**Protein changes in human leg skin wounds between day 1 and day 7 after wounding (1 to 115 of 1384)**

Experimental full-thickness leg wounds in healthy older adults were biopsied at successive days, and each person was sampled at each time point. This comparison sets the wound at seven days against the same wounds at one day, using isobaric tandem mass tag quantification. By the end of the first week, keratinocytes at the wound edge are migrating and proliferating to close the wound, and granulation tissue is forming.

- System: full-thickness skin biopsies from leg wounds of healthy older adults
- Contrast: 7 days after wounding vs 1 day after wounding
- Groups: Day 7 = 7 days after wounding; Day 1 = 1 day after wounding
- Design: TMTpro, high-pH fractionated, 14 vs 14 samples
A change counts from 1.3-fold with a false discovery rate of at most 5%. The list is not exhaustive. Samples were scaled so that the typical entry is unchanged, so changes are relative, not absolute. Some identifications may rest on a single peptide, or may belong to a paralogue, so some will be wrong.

Of 3436 proteins tested, 706 were higher and 678 lower in “Day 7” than in “Day 1”.

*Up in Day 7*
{"gene": "S100A8", "protein": "Protein S100-A8", "fold_change": "6.1x", "consistent_replicates": "14/14", "q": "2e-12"}
{"gene": "SERPINB13", "protein": "Serpin B13", "fold_change": "5.6x", "consistent_replicates": "14/14", "q": "1e-06"}
{"gene": "CST7", "protein": "Cystatin-F", "fold_change": "5.5x", "consistent_replicates": "14/14", "q": "8e-08"}
{"gene": "EPX", "protein": "Eosinophil peroxidase", "fold_change": "5.2x", "consistent_replicates": "14/14", "q": "1e-06"}
{"gene": "KRT6B", "protein": "Keratin, type II cytoskeletal 6B", "fold_change": "4.7x", "consistent_replicates": "13/14", "q": "4e-07"}
{"gene": "S100A2", "protein": "Protein S100-A2", "fold_change": "4.7x", "consistent_replicates": "14/14", "q": "6e-10"}
{"gene": "MRPS2", "protein": "Small ribosomal subunit protein uS2m", "fold_change": "4.3x", "consistent_replicates": "9/9", "q": "6e-08"}
{"gene": "SERPINB3", "protein": "Serpin B3", "fold_change": "4.2x", "consistent_replicates": "14/14", "q": "7e-11"}
{"gene": "HBB", "protein": "Hemoglobin subunit beta", "fold_change": "4.2x", "consistent_replicates": "14/14", "q": "3e-12"}
{"gene": "GOLGA7", "protein": "Golgin subfamily A member 7", "fold_change": "4.2x", "consistent_replicates": "9/9", "q": "1e-06"}
{"gene": "S100A7", "protein": "Protein S100-A7", "fold_change": "4.1x", "consistent_replicates": "14/14", "q": "2e-12"}
{"gene": "POLA1", "protein": "DNA polymerase alpha catalytic subunit", "fold_change": "3.9x", "consistent_replicates": "9/9", "q": "7e-07"}
{"gene": "NLRC3", "protein": "NLR family CARD domain-containing protein 3", "fold_change": "3.8x", "consistent_replicates": "14/14", "q": "6e-12"}
{"gene": "S100A9", "protein": "Protein S100-A9", "fold_change": "3.8x", "consistent_replicates": "14/14", "q": "1e-08"}
{"gene": "HBD", "protein": "Hemoglobin subunit delta", "fold_change": "3.7x", "consistent_replicates": "14/14", "q": "2e-12"}
{"gene": "PRTN3", "protein": "Myeloblastin", "fold_change": "3.7x", "consistent_replicates": "14/14", "q": "2e-07"}
{"gene": "CLC", "protein": "Galectin-10", "fold_change": "3.7x", "consistent_replicates": "14/14", "q": "5e-09"}
{"gene": "GCA", "protein": "Grancalcin", "fold_change": "3.6x", "consistent_replicates": "14/14", "q": "3e-10"}
{"gene": "KLK6", "protein": "Kallikrein-6", "fold_change": "3.6x", "consistent_replicates": "14/14", "q": "1e-06"}
{"gene": "MCMBP", "protein": "Mini-chromosome maintenance complex-binding protein", "fold_change": "3.5x", "consistent_replicates": "14/14", "q": "5e-05"}
{"gene": "HBA1", "protein": "Hemoglobin subunit alpha", "fold_change": "3.5x", "consistent_replicates": "14/14", "q": "4e-12"}
{"gene": "SLC2A1", "protein": "Solute carrier family 2, facilitated glucose transporter member 1", "fold_change": "3.5x", "consistent_replicates": "14/14", "q": "2e-10"}
{"gene": "CA1", "protein": "Carbonic anhydrase 1", "fold_change": "3.3x", "consistent_replicates": "14/14", "q": "2e-10"}
{"gene": "DEFA1", "protein": "Neutrophil defensin 1", "fold_change": "3.3x", "consistent_replicates": "9/9", "q": 0.0002}
{"gene": "CA2", "protein": "Carbonic anhydrase 2", "fold_change": "3.3x", "consistent_replicates": "14/14", "q": "2e-10"}
{"gene": "CAVIN4", "protein": "Caveolae-associated protein 4", "fold_change": "3.3x", "consistent_replicates": "14/14", "q": "8e-08"}
{"gene": "ELANE", "protein": "Neutrophil elastase", "fold_change": "3.3x", "consistent_replicates": "14/14", "q": "8e-09"}
{"gene": "S100A12", "protein": "Protein S100-A12", "fold_change": "3.3x", "consistent_replicates": "14/14", "q": "6e-06"}
{"gene": "PARPBP", "protein": "PCNA-interacting partner", "fold_change": "3.2x", "consistent_replicates": "13/14", "q": "1e-05"}
{"gene": "MNDA", "protein": "Myeloid cell nuclear differentiation antigen", "fold_change": "3.1x", "consistent_replicates": "14/14", "q": "2e-10"}
{"gene": "CAMP", "protein": "Cathelicidin antimicrobial peptide", "fold_change": "3x", "consistent_replicates": "13/14", "q": "4e-05"}
{"gene": "SPTA1", "protein": "Spectrin alpha chain, erythrocytic 1", "fold_change": "3x", "consistent_replicates": "14/14", "q": "3e-09"}
{"gene": "MPO", "protein": "Myeloperoxidase", "fold_change": "3x", "consistent_replicates": "14/14", "q": "5e-07"}
{"gene": "PADI4", "protein": "Protein-arginine deiminase type-4", "fold_change": "3x", "consistent_replicates": "14/14", "q": "3e-05"}
{"gene": "HBG1", "protein": "Hemoglobin subunit gamma-1", "fold_change": "2.9x", "consistent_replicates": "14/14", "q": "9e-10"}
{"gene": "TNC", "protein": "Tenascin", "fold_change": "2.8x", "consistent_replicates": "14/14", "q": "6e-10"}
{"gene": "LCN2", "protein": "Neutrophil gelatinase-associated lipocalin", "fold_change": "2.8x", "consistent_replicates": "14/14", "q": "6e-08"}
{"gene": "HBQ1", "protein": "Hemoglobin subunit theta-1", "fold_change": "2.8x", "consistent_replicates": "9/9", "q": "3e-05"}
{"gene": "HK3", "protein": "Hexokinase-3", "fold_change": "2.8x", "consistent_replicates": "14/14", "q": "3e-10"}
{"gene": "SPRR1B", "protein": "Cornifin-B", "fold_change": "2.8x", "consistent_replicates": "13/14", "q": "3e-08"}
{"gene": "LTF", "protein": "Lactotransferrin", "fold_change": "2.8x", "consistent_replicates": "13/14", "q": "4e-06"}
{"gene": "CYBB", "protein": "NADPH oxidase 2", "fold_change": "2.7x", "consistent_replicates": "14/14", "q": "4e-10"}
{"gene": "GRIP2", "protein": "Glutamate receptor-interacting protein 2", "fold_change": "2.7x", "consistent_replicates": "13/14", "q": 0.0004}
{"gene": "CDA", "protein": "Cytidine deaminase", "fold_change": "2.7x", "consistent_replicates": "14/14", "q": "1e-12"}
{"gene": "OLFM4", "protein": "Olfactomedin-4", "fold_change": "2.7x", "consistent_replicates": "14/14", "q": "1e-06"}
{"gene": "SPTB", "protein": "Spectrin beta chain, erythrocytic", "fold_change": "2.7x", "consistent_replicates": "14/14", "q": "1e-08"}
{"gene": "EPB41", "protein": "Protein 4.1", "fold_change": "2.7x", "consistent_replicates": "14/14", "q": "1e-07"}
{"gene": "SLC2A3", "protein": "Solute carrier family 2, facilitated glucose transporter member 3", "fold_change": "2.7x", "consistent_replicates": "14/14", "q": "6e-07"}
{"gene": "ADGRB3", "protein": "Adhesion G protein-coupled receptor B3", "fold_change": "2.7x", "consistent_replicates": "9/9", "q": 0.0003}
{"gene": "SLC4A1", "protein": "Band 3 anion transport protein", "fold_change": "2.6x", "consistent_replicates": "14/14", "q": "2e-08"}
{"gene": "AHSP", "protein": "Alpha-hemoglobin-stabilizing protein", "fold_change": "2.6x", "consistent_replicates": "14/14", "q": "4e-07"}
{"gene": "RHD", "protein": "Blood group Rh(D) polypeptide", "fold_change": "2.6x", "consistent_replicates": "9/9", "q": "3e-06"}
{"gene": "PRDX2", "protein": "Peroxiredoxin-2", "fold_change": "2.6x", "consistent_replicates": "14/14", "q": "3e-10"}
{"gene": "THBS1", "protein": "Thrombospondin-1", "fold_change": "2.6x", "consistent_replicates": "14/14", "q": "2e-10"}
{"gene": "CORO1A", "protein": "Coronin-1A", "fold_change": "2.6x", "consistent_replicates": "14/14", "q": "3e-13"}
{"gene": "NCKAP1L", "protein": "Nck-associated protein 1-like", "fold_change": "2.6x", "consistent_replicates": "9/9", "q": "2e-07"}
{"gene": "CXCL8", "protein": "Interleukin-8", "fold_change": "2.6x", "consistent_replicates": "9/10", "q": 0.001}

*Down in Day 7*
{"gene": "SCGB2A2", "protein_name": "Mammaglobin-A", "fold_change": "7.7x", "consistent_replicates": "9/9", "q": "3e-06"}
{"gene": "MAGI2", "protein_name": "Membrane-associated guanylate kinase, WW and PDZ domain-containing protein 2", "fold_change": "7.6x", "consistent_replicates": "9/9", "q": "4e-06"}
{"gene": "DCD", "protein_name": "Dermcidin", "fold_change": "7.4x", "consistent_replicates": "14/14", "q": "1e-08"}
{"gene": "DAB2IP", "protein_name": "Disabled homolog 2-interacting protein", "fold_change": "5.3x", "consistent_replicates": "10/10", "q": "6e-07"}
{"gene": "GAP43", "protein_name": "Neuromodulin", "fold_change": "4.9x", "consistent_replicates": "14/14", "q": "2e-12"}
{"gene": "PCP4", "protein_name": "Calmodulin regulator protein PCP4", "fold_change": "4.9x", "consistent_replicates": "14/14", "q": "8e-09"}
{"gene": "PPP1R1B", "protein_name": "Protein phosphatase 1 regulatory subunit 1B", "fold_change": "4.3x", "consistent_replicates": "10/10", "q": "2e-09"}
{"gene": "CRIP1", "protein_name": "Cysteine-rich protein 1", "fold_change": "4.3x", "consistent_replicates": "14/14", "q": "1e-10"}
{"gene": "FABP7", "protein_name": "Fatty acid-binding protein, brain", "fold_change": "4.2x", "consistent_replicates": "14/14", "q": "2e-08"}
{"gene": "MAPT", "protein_name": "Microtubule-associated protein tau", "fold_change": "4.2x", "consistent_replicates": "14/14", "q": "3e-10"}
{"gene": "CD34", "protein_name": "Hematopoietic progenitor cell antigen CD34", "fold_change": "4.1x", "consistent_replicates": "14/14", "q": "4e-14"}
{"gene": "SOD3", "protein_name": "Extracellular superoxide dismutase [Cu-Zn]", "fold_change": "4x", "consistent_replicates": "14/14", "q": "1e-13"}
{"gene": "SCGB1D2", "protein_name": "Secretoglobin family 1D member 2", "fold_change": "4x", "consistent_replicates": "14/14", "q": "4e-05"}
{"gene": "TPPP3", "protein_name": "Tubulin polymerization-promoting protein family member 3", "fold_change": "3.9x", "consistent_replicates": "14/14", "q": "3e-11"}
{"gene": "CFAP97", "protein_name": "Cilia- and flagella-associated protein 97", "fold_change": "3.9x", "consistent_replicates": "9/9", "q": "2e-06"}
{"gene": "COL23A1", "protein_name": "Collagen alpha-1(XXIII) chain", "fold_change": "3.9x", "consistent_replicates": "13/14", "q": "3e-05"}
{"gene": "DLG3", "protein_name": "Disks large homolog 3", "fold_change": "3.9x", "consistent_replicates": "9/9", "q": "7e-06"}
{"gene": "TCEAL3", "protein_name": "Transcription elongation factor A protein-like 3", "fold_change": "3.8x", "consistent_replicates": "14/14", "q": "5e-15"}
{"gene": "MUCL1", "protein_name": "Mucin-like protein 1", "fold_change": "3.8x", "consistent_replicates": "14/14", "q": "2e-09"}
{"gene": "NUCKS1", "protein_name": "Nuclear ubiquitous casein and cyclin-dependent kinase substrate 1", "fold_change": "3.7x", "consistent_replicates": "14/14", "q": "2e-14"}
{"gene": "CSRP1", "protein_name": "Cysteine and glycine-rich protein 1", "fold_change": "3.6x", "consistent_replicates": "14/14", "q": "3e-10"}
{"gene": "PI16", "protein_name": "Peptidase inhibitor 16", "fold_change": "3.6x", "consistent_replicates": "14/14", "q": "6e-10"}
{"gene": "H2BC26", "protein_name": "Histone H2B type 3-B", "fold_change": "3.5x", "consistent_replicates": "14/14", "q": "8e-11"}
{"gene": "CPA3", "protein_name": "Mast cell carboxypeptidase A", "fold_change": "3.4x", "consistent_replicates": "14/14", "q": "2e-08"}
{"gene": "RNASE1", "protein_name": "Ribonuclease pancreatic", "fold_change": "3.4x", "consistent_replicates": "14/14", "q": "1e-12"}
{"gene": "H2AC25", "protein_name": "Histone H2A type 3", "fold_change": "3.4x", "consistent_replicates": "14/14", "q": "8e-10"}
{"gene": "PTMS", "protein_name": "Parathymosin", "fold_change": "3.3x", "consistent_replicates": "14/14", "q": "9e-16"}
{"gene": "CCN5", "protein_name": "CCN family member 5", "fold_change": "3.3x", "consistent_replicates": "14/14", "q": "1e-10"}
{"gene": "OGN", "protein_name": "Mimecan", "fold_change": "3.3x", "consistent_replicates": "14/14", "q": "8e-09"}
{"gene": "H2AC21", "protein_name": "Histone H2A type 2-B", "fold_change": "3.3x", "consistent_replicates": "14/14", "q": "1e-07"}
{"gene": "LPAR1", "protein_name": "Lysophosphatidic acid receptor 1", "fold_change": "3.3x", "consistent_replicates": "9/9", "q": "1e-07"}
{"gene": "FHL1", "protein_name": "Four and a half LIM domains protein 1", "fold_change": "3.2x", "consistent_replicates": "14/14", "q": "2e-12"}
{"gene": "AGFG2", "protein_name": "Arf-GAP domain and FG repeat-containing protein 2", "fold_change": "3.2x", "consistent_replicates": "9/9", "q": "8e-08"}
{"gene": "HAL", "protein_name": "Histidine ammonia-lyase", "fold_change": "3.2x", "consistent_replicates": "10/10", "q": "2e-08"}
{"gene": "TSPAN8", "protein_name": "Tetraspanin-8", "fold_change": "3.1x", "consistent_replicates": "9/9", "q": "3e-06"}
{"gene": "DRAP1", "protein_name": "Dr1-associated corepressor", "fold_change": "3.1x", "consistent_replicates": "10/10", "q": "8e-07"}
{"gene": "METTL16", "protein_name": "RNA N(6)-adenosine-methyltransferase METTL16", "fold_change": "3x", "consistent_replicates": "10/10", "q": "1e-09"}
{"gene": "LMOD1", "protein_name": "Leiomodin-1", "fold_change": "3x", "consistent_replicates": "13/14", "q": "5e-07"}
{"gene": "AKAP17A", "protein_name": "A-kinase anchor protein 17A", "fold_change": "3x", "consistent_replicates": "10/10", "q": "8e-08"}
{"gene": "DPT", "protein_name": "Dermatopontin", "fold_change": "3x", "consistent_replicates": "14/14", "q": "2e-11"}
{"gene": "SOD1", "protein_name": "Superoxide dismutase [Cu-Zn]", "fold_change": "3x", "consistent_replicates": "14/14", "q": "3e-12"}
{"gene": "PLAC9", "protein_name": "Placenta-specific protein 9", "fold_change": "3x", "consistent_replicates": "10/10", "q": "1e-08"}
{"gene": "DCN", "protein_name": "Decorin", "fold_change": "2.9x", "consistent_replicates": "14/14", "q": "5e-10"}
{"gene": "AQP5", "protein_name": "Aquaporin-5", "fold_change": "2.9x", "consistent_replicates": "9/9", "q": "3e-05"}
{"gene": "CMA1", "protein_name": "Chymase", "fold_change": "2.9x", "consistent_replicates": "14/14", "q": "1e-07"}
{"gene": "DBI", "protein_name": "Acyl-CoA-binding protein", "fold_change": "2.9x", "consistent_replicates": "14/14", "q": "8e-09"}
{"gene": "TPM1", "protein_name": "Tropomyosin alpha-1 chain", "fold_change": "2.9x", "consistent_replicates": "14/14", "q": "1e-07"}
{"gene": "COL1A1", "protein_name": "Collagen alpha-1(I) chain", "fold_change": "2.9x", "consistent_replicates": "14/14", "q": "1e-05"}
{"gene": "HOPX", "protein_name": "Homeodomain-only protein", "fold_change": "2.9x", "consistent_replicates": "14/14", "q": "1e-12"}
{"gene": "LOX", "protein_name": "Protein-lysine 6-oxidase", "fold_change": "2.9x", "consistent_replicates": "14/14", "q": "3e-11"}
{"gene": "PTMA", "protein_name": "Prothymosin alpha", "fold_change": "2.8x", "consistent_replicates": "14/14", "q": "2e-12"}
{"gene": "SLC4A2", "protein_name": "Anion exchange protein 2", "fold_change": "2.8x", "consistent_replicates": "10/10", "q": "1e-08"}
{"gene": "SPINK5", "protein_name": "Serine protease inhibitor Kazal-type 5", "fold_change": "2.7x", "consistent_replicates": "14/14", "q": "5e-11"}
{"gene": "BANF1", "protein_name": "Barrier-to-autointegration factor", "fold_change": "2.7x", "consistent_replicates": "14/14", "q": "3e-10"}
{"gene": "SELENOH", "protein_name": "Selenoprotein H", "fold_change": "2.7x", "consistent_replicates": "10/10", "q": "7e-06"}
{"gene": "MYH11", "protein_name": "Myosin-11", "fold_change": "2.7x", "consistent_replicates": "14/14", "q": "3e-07"}
{"gene": "TNXB", "protein_name": "Tenascin-X", "fold_change": "2.7x", "consistent_replicates": "14/14", "q": "2e-11"}
{"gene": "KRT19", "protein_name": "Keratin, type I cytoskeletal 19", "fold_change": "2.6x", "consistent_replicates": "9/9", "q": "1e-07"}

Day 7 wounds have more S100-A7, S100-A8, S100-A9 and S100-A2, keratin 6B, serpins B3 and B13 and kallikrein-6, all typical of activated wound-edge epidermis. Granulocyte proteins such as eosinophil peroxidase, galectin-10 and myeloblastin are also higher. Proteins of sweat glands (dermcidin, mammaglobin-A, SCGB1D2, MUCL1), nerves (neuromodulin, tau), mast cells (carboxypeptidase A3) and CD34 are lower, which points to a change in the mix of tissue in the biopsy as well as to regulation.